Membrane-associated guanylate kinase, WW and PDZ domain-containing protein 3 (MAGI3) in Homo sapiens [Q5TCQ9]

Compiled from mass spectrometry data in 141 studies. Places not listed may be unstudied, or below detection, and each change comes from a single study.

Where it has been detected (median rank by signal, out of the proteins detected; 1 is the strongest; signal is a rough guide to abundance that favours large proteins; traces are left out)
  KCNR cells; rank 1300 of 8700 (1 study)
  prefrontal cortex; rank 1700 of 8500 (1 study)
  BT-20 cells; rank 1900 of 8100 (1 study)
  MDA-MB-468 cells; rank 2100 of 6700 (3 studies, 1900 to 2600)
  mesenchymal stem cells; rank 2100 of 6300 (1 study)
  MAST109 cells; rank 3100 of 8700 (1 study)
  cortical organoids; rank 2600 of 6100 (1 study)
  white matter; rank 2800 of 6900 (1 study)
  motor cortex; rank 2000 of 3000 (1 study)
  Mast97 cells; rank 3400 of 8700 (1 study)
  SUM159PT cells; rank 3200 of 7200 (1 study)
  DLD-1 cells; rank 3800 of 9300 (2 studies, 1500 to 6100)
  MCF7 and T47D cells; rank 3400 of 7400 (1 study)
  SH-SY5Y cells; rank 3600 of 8100 (8 studies, middle half 2300 to 5200)
  mammary xenograft tumor (Homo sapiens with Mus musculus); rank 3600 of 8100 (1 study)
  1321N1 cells; rank 4200 of 11000 (1 study)
  Huh7 cells; rank 4000 of 9000 (4 studies, 620 to 5400)
  KBM-7 cells; rank 3700 of 7500 (1 study)
  LM2 cells; rank 3700 of 7400 (1 study)
  SK-MEL-28 cells; rank 4700 of 11000 (1 study)
  induced neurons; rank 3900 of 7600 (3 studies, 3900 to 5300)
  iPSC-derived cortical neurons; rank 3100 of 4600 (1 study)
  A549 cells (Homo sapiens with Influenza A virus); rank 4300 of 8800 (2 studies, 3900 to 4700)
  lung; rank 4500 of 9800 (2 studies, 3400 to 5600)
  HEK293T cells; rank 4100 of 7800 (8 studies, middle half 3000 to 5600)
  HepG2 cells; rank 4200 of 8200 (3 studies, 720 to 4500)
  PANC-1 cells; rank 4300 of 8200 (2 studies, 3700 to 4800)
  RCC4 cells; rank 3800 of 6300 (1 study)
  iPSC-derived neuronal cells; rank 4100 of 7600 (1 study)
  foreskin fibroblasts; rank 4500 of 8800 (1 study)
  A549 cells; rank 4200 of 7500 (7 studies, 740 to 6600)
  iPSC-derived dopaminergic neurons; rank 4500 of 8800 (1 study)
  KM12L4a cells; rank 3700 of 5600 (1 study)
  colon goblet cells; rank 4000 of 6800 (1 study)
  JJN-3 cells; rank 4500 of 8400 (1 study)
  NCI-H929 cells; rank 4600 of 8500 (1 study)
  HEK293 cells; rank 4300 of 7700 (12 studies, middle half 4000 to 4800)
  D283 Med cells; rank 4800 of 9600 (1 study)
  LS180 cells; rank 5200 of 11000 (1 study)
  iPSC-derived neurons; rank 4400 of 7600 (2 studies, 3000 to 5800)
  LS1034 cells; rank 4500 of 7900 (1 study)
  HCT116 cells; rank 5300 of 11000 (1 study)
  induced pluripotent stem cells; rank 4300 of 7100 (1 study)
  renal proximal tubular epithelial cells (Homo sapiens with BK polyomavirus); rank 4600 of 7500 (1 study)
  HaCaT cells (Homo sapiens with Human alphaherpesvirus 1); rank 4300 of 6600 (1 study)
  SK-N-BE(2) cells; rank 4600 of 7600 (1 study)
  HaCaT cells; rank 4300 of 6600 (1 study)
  A549 cells (Homo sapiens with Simian adenovirus Y25 with Severe acute respiratory syndrome coronavirus 2); rank 4200 of 6400 (1 study)
  renal proximal tubular epithelial cells; rank 4600 of 7500 (1 study)
  U2OS cells; rank 4800 of 8000 (5 studies, 3900 to 6800)
  NCI-H660 cells; rank 5200 of 9500 (1 study)
  Huh7 cells (Homo sapiens with MERS coronavirus); rank 4400 of 6900 (1 study)
  K562 cells; rank 4900 of 8100 (3 studies, 710 to 5100)
  urothelial cells (Homo sapiens with BK polyomavirus); rank 4700 of 7500 (1 study)
  colon organoids; rank 4700 of 7400 (1 study)
  urothelial cells; rank 4700 of 7500 (1 study)
  NALM-6 cells; rank 4900 of 8100 (1 study)
  EBC-1 cells; rank 4600 of 7100 (1 study)
  LNCaP AI cells; rank 4500 of 6700 (1 study)
  cerebral organoids; rank 4600 of 6900 (2 studies, 4200 to 5100)
  LNCaP cells; rank 5200 of 8800 (1 study)
  bone marrow mesenchymal stem cells; rank 4700 of 7100 (1 study)
  glioblastoma cells; rank 4800 of 7200 (1 study)
  RKO cells; rank 4900 of 7000 (1 study)
  Jurkat cells; rank 5200 of 7700 (1 study)
  SW620 cells; rank 5000 of 7200 (1 study)
  prostate cancer cells; rank 5800 of 9600 (1 study)
  MCF7 cells; rank 5300 of 8000 (7 studies, 3600 to 5700)
  293T cells; rank 5200 of 7600 (1 study)
  BT-549 cells; rank 5100 of 7500 (1 study)
  HT-29 cells; rank 5700 of 9100 (3 studies, 1200 to 5900)
  293T cells (Homo sapiens with Severe acute respiratory syndrome coronavirus 2); rank 5200 of 7600 (1 study)
  embryoid bodies; rank 5900 of 9500 (1 study)
  Huh7 cells (Homo sapiens with Severe acute respiratory syndrome coronavirus 2); rank 5300 of 7600 (1 study)
  iPSC-derived neural cells; rank 5500 of 8300 (1 study)
  PC-3 cells; rank 5800 of 9000 (1 study)
  medulloblastoma; rank 5600 of 8200 (1 study)
  HT-1080 cells; rank 5600 of 8200 (1 study)
  medulloblastoma tumor; rank 5700 of 8300 (1 study)
  Flp-In T-REx 293 cells; rank 5700 of 8300 (1 study)
  embryonic stem cells; rank 6200 of 9000 (1 study)
  IMR-90 cells; rank 6200 of 8800 (1 study)

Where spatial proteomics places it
  plasma membrane; HEK293 cells, iNeurons
  cytosol, including cytoskeleton (UniProt gives cell membrane and cell junction); HCC827 cells

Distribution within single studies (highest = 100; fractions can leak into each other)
  autonomic ganglia cancer cell lines 100, biliary tract cancer cell lines 97, endometrium cancer cell lines 83, prostate cancer cell lines 83, down to pleura cancer cell lines 33
  HCC70 cells 100, SK-BR-3 cells 82, LCC2 cells 65, BT-549 cells 60, down to HCC1187 cells 37
  MDA-MB-468 cells 100, BT-549 cells 70, MDA-MB-453 cells 55, HCC2157 cells 52, down to MDA-MB-231 cells 46
  HT-29 cells 100, induced pluripotent stem cells 21, RKO cells 15
  embryoid bodies 100, foreskin fibroblasts 41, embryonic stem cells 37
  CCRF-CEM cells 100, COG-LL-332h cells 100, CCRF-HSB-2 cells 97, A3 cells 91, down to KOPN-8 cells 28
  HEK293T cells 100, U2OS cells 81, RPE1 cells 51, HCT116 cells 49
  Hep3B cells 100, Huh7 cells 73, PH5CH hepatocytes 70, SNU-182 cells 65, down to HLE cells 44
  PH5CH-LTm cells 100, PH5CM-LTb1 cells 99, Hep3B cells 95, Huh7 cells 69, down to HLE cells 42
  NCI-H1437 cells culture medium 100, NCI-H1975 cells culture medium 27, NCI-H23 cells culture medium 16
  NOMO-1 cells 100, K562 cells 90, MOLM-16 cells 19

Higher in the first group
  human 22Rv1 prostate cancer cells vs human RWPE-1 benign prostate epithelial cells | 22Rv1 prostate cancer cells vs benign RWPE-1 cells, both in MEM | quantified only in 22Rv1 (n=3)
  surgically resected breast tissue from patients with triple-negative breast cancer | triple-negative breast tumor vs matched adjacent non-tumor tissue | 2.3× (n=9)
  human Calu-3 cells | SARS-CoV-2 infection (24 h) vs mock | 1.3× (n=3)
  human cerebral organoids derived from stem cells | day 70 vs day 0 of differentiation | 2.4× (n=4)
  human cerebral organoids derived from stem cells | day 120 vs day 0 of differentiation | 2.1× (n=4)
  10-week cortical organoids differentiated from human induced pluripotent stem cells vs human induced pluripotent stem cells (UCLiOO017-A-1 line) | cortical organoids (IDMA medium) vs undifferentiated iPSCs | 16× (n=3)
  10-week cortical organoids differentiated from human induced pluripotent stem cells vs human induced pluripotent stem cells (UCLiOO017-A-1 line) | cortical organoids (BrainPhys medium) vs undifferentiated iPSCs | 4× (n=3)
  human neural stem cells differentiated in culture for 14 days vs human neural stem cells in culture | 14 days of differentiation (PBS) vs undifferentiated | 3.7× (n=3)
  embryoid bodies differentiated from human hi12 iPSCs vs human hi12 induced pluripotent stem cells | embryoid bodies vs iPSCs | 1.7× (n=3)
  embryoid bodies differentiated from human HS980 embryonic stem cells vs human HS980 embryonic stem cells | embryoid body differentiation vs undifferentiated stem cells | 2.6× (n=3)
  human hiPSC-derived Ngn2-induced neurons vs human hiPSCs | Ngn2-induced neurons (18 days) vs hiPSCs | 7.8× (n=2)
  H9 human embryonic stem cells differentiating into induced neurons by NGN2 induction | day 2 vs day 0 of neuronal differentiation | 1.5× (n=2)
  H9 human embryonic stem cells differentiating into induced neurons by NGN2 induction | day 4 vs day 0 of neuronal differentiation | 1.4× (n=2)
  H9 human embryonic stem cells differentiating into induced neurons by NGN2 induction | day 6 vs day 0 of neuronal differentiation | 1.6× (n=2)
  H9 human embryonic stem cells differentiating into induced neurons by NGN2 induction | day 8 vs day 0 of neuronal differentiation | 1.6× (n=2); this study has 2 more such comparisons
  human induced pluripotent stem cells differentiated into keratinocytes in culture | day 17 of differentiation vs day 0 | 2× (n=5)
  human KOLF2.1J iPSCs differentiated into neurons in culture | day 10 of neuronal differentiation vs undifferentiated iPSCs | 3.8× (n=5)
  human KOLF2.1J iPSCs differentiated into neurons in culture | day 14 of neuronal differentiation vs undifferentiated iPSCs | 3.6× (n=5)
  human KOLF2.1J iPSCs differentiated into neurons in culture | day 21 of neuronal differentiation vs undifferentiated iPSCs | 3.9× (n=5)
  human KOLF2.1J iPSCs differentiated into neurons in culture | day 28 of neuronal differentiation vs undifferentiated iPSCs | 4.7× (n=5)
  human Ff-I01 iPSCs differentiated into hepatocyte-like cells in 2D culture | day 4 of differentiation vs day 0 iPSCs | 1.8× (n=2)
  human Ff-I01 iPSCs differentiated into hepatocyte-like cells in 2D culture | day 7 of differentiation vs day 0 iPSCs | 2× (n=3)
  human Ff-I01 iPSCs differentiated into hepatocyte-like cells in 2D culture | day 11 of differentiation vs day 0 iPSCs | 1.8× (n=3)
  human Ff-I01 iPSCs differentiated into hepatocyte-like cells in 2D culture | day 13 of differentiation vs day 0 iPSCs | 2.3× (n=3); this study has 2 more such comparisons
  human LUHMES cells differentiated towards neurons in culture | day 15 of differentiation vs day 0, wild type | quantified only in WT day 15 (n=3)
  human SW620 colorectal adenocarcinoma cells vs human SW480 colorectal adenocarcinoma cells | SW620 vs SW480 cells | 1.7× (n=3)
  human naive pluripotent stem cells differentiated in 2D culture toward trophectoderm | 2% DMSO vs N2B27 medium without DMSO | 1.7×

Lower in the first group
  human 1BR3-hTERT immortalized fibroblasts | 6 Gy irradiation (48 h) vs untreated, in PBRM1 knockout cells | 1.9× (n=2)
  adrenal gland tissue from children | adrenocortical tumour vs normal adrenal tissue | 1.6× (n=32)
  human BT-20 breast cancer cells | CD44 siRNA knockdown vs control | 1.3× (n=3)
  cultured human cells | FBL knockdown vs scrambled control, 96 h | 1.4× (n=3)
  human EW-1 Ewing sarcoma cells with doxycycline-inducible EWSR1-FLI1 shRNA | doxycycline-induced EWSR1-FLI1 knockdown vs untreated | 1.7× (n=3)
  human EW-7 Ewing sarcoma cells with doxycycline-inducible EWSR1-FLI1 shRNA | doxycycline-induced EWSR1-FLI1 knockdown vs untreated | 1.7× (n=3)
  human gingival fibroblasts cultured in vitro | HSV-1 infection 72 h vs 0 h | 1.6× (n=3)
  human HEK293 cells | FLAG-UPF3A overexpression vs wild type | quantified only in wild type (n=4)
  human HEK293T cells | cysteine-free medium vs complete medium (24 h) | 1.9× (n=4)
  human HepG2 hepatoma cells | diclofenac vs DMSO vehicle | 2.3× (n=3)
  NP-40-soluble fraction of human IMR90 lung fibroblasts | replicative senescent vs proliferative, both ATP-supplemented | 1.5× (n=4)
  proliferative early-passage human IMR90 lung fibroblasts | serum starvation (0.01% FBS, 1 day) vs complete medium | 1.9× (n=3)
  human induced pluripotent stem cells 201B7 vs human dermal fibroblasts HDF1388 in culture | iPSC 201B7 vs parental dermal fibroblasts | 6.5× (n=3)
  early-stage non-small cell lung cancer tumours | squamous cell carcinoma vs adenocarcinoma | 1.4× (n=32)
  early-stage non-small cell lung cancer tumours | large cell neuroendocrine carcinoma vs adenocarcinoma | 1.5× (n=10)
  human MCF7 breast cancer cells | long-term estrogen deprivation vs parental regular medium | 1.6× (n=3)
  human MDA-MB-231 breast cancer cells | CD44 siRNA knockdown vs control | 1.4× (n=3)
  human MDA-MB-468 breast cancer cells | CD44 siRNA knockdown vs control | 1.5× (n=3)
  human NCI-H1944 lung adenocarcinoma cells | IFN-γ (48 h) vs no IFN-γ, both with PTP4A1 siRNA | 1.3× (n=3)
  human PaTu-8902 pancreatic cancer cells | 500 nM brequinar (7 days) vs DMSO | 1.7× (n=3)
  human PaTu-8902 pancreatic cancer cells | 5 uM brequinar (7 days) vs DMSO | 1.9× (n=3)
  human SH-SY5Y neuroblastoma cells | differentiation for 10 days vs undifferentiated, wild type | 2× (n=3)
  human SKBR3 cells | 10-fold excess cysteine vs complete medium (24 h) | 1.7× (n=3)

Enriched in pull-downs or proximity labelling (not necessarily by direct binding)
  streptavidin pull-downs from human 16HBE bronchial epithelial cells | CAR-BirA BioID vs control construct | 260× (n=4)

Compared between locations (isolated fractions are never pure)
  laser-microdissected epithelial cells from human fallopian tube lesions and high-grade serous carcinoma | FOXJ1-positive vs FOXJ1-negative epithelium | 2.3× higher (n=25)
  Homo sapiens | HT-29 cells vs iPSCs | 4.8× higher (n=3)

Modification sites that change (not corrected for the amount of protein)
  S1255 and/or S1257 phosphorylation (Q5TCQ9): human 59M ovarian cancer cells | carboplatin vs untreated, control siRNA | 14× lower (n=4)
  S1255 and/or S1257 phosphorylation (Q5TCQ9): human SW-480 colorectal adenocarcinoma cells | LB-100 (4 µM, 12 h) vs untreated | 1.6× lower (n=4)
  S1257 phosphorylation (Q5TCQ9): human SW837 colorectal cancer cells | MRTX1257 (72 h) vs DMSO | 1.8× higher (n=4)
  S1322 phosphorylation (Q5TCQ9): human ML-1 cells | 10% serum (10 min) vs untreated | 50× higher (n=4)
  S1449 phosphorylation (Q5TCQ9): human BT-474 cells | 10% serum (10 min) vs untreated | 57× higher (n=4)
  S1450 phosphorylation (Q5TCQ9): human HaCaT cells | 10% serum (10 min) vs untreated | 86× higher (n=4)
  S225 phosphorylation (Q5TCQ9): human D425 medulloblastoma cells | bFGF (50 ng/ml, 5 min) vs PBS, both with DMSO pretreatment | 1.6× higher (n=3)
  S572 phosphorylation (Q5TCQ9): human DLD-1 cells | 10% serum (10 min) vs untreated | 14× lower (n=4)
  S595 phosphorylation (Q5TCQ9): human RPE-1 retinal pigment epithelial cells | kinase-dead DYRK1A(K188R)-SFB vs wild-type DYRK1A-SFB overexpression | 1.9× higher (n=4)
  S659 phosphorylation (Q5TCQ9): human pancreatic ductal adenocarcinoma cells | copanlisib (24 h) vs vehicle control (24 h) | 1.9× lower (n=3)
  S659 phosphorylation (Q5TCQ9): human pancreatic ductal adenocarcinoma cells | copanlisib plus subasumstat (24 h) vs vehicle control (24 h) | 2.1× lower (n=3)
  S659 phosphorylation (Q5TCQ9): human RPE-1 retinal pigment epithelial cells | DYRK1A(WT)-SFB overexpression vs parental | 1.8× lower (n=4)
  S659 phosphorylation (Q5TCQ9): human RPE-1 retinal pigment epithelial cells | kinase-dead DYRK1A(K188R)-SFB vs wild-type DYRK1A-SFB overexpression | 1.9× higher (n=4)
  S676 phosphorylation (Q5TCQ9): human HaCaT cells | 10% serum (10 min) vs untreated | 2.7× lower (n=4)
  S676 phosphorylation (Q5TCQ9): human ML-1 cells | 10% serum (10 min) vs untreated | 2.1× lower (n=4)
  S832 phosphorylation (Q5TCQ9): human RPE1 epithelial cells | DYRK1B-SFB overexpression (doxycycline, 36 h) vs DYRK1B control line | 1.4× higher (n=2)
  S832 phosphorylation (Q5TCQ9): human U251 glioblastoma cells | 10 µM L41 (72 h) vs untreated | 1.6× higher (n=4)
  S953 phosphorylation (Q5TCQ9): human U251 glioblastoma cells | 10 µM L41 (72 h) vs untreated | 1.6× higher (n=4)
  S991 phosphorylation (Q5TCQ9): human cardiac myocytes (HCM) in culture | 10% serum (10 min) vs untreated | 6.3× higher (n=4)
  S991 phosphorylation (Q5TCQ9): human HepG2 cells | 10% serum (10 min) vs untreated | 14× lower (n=4)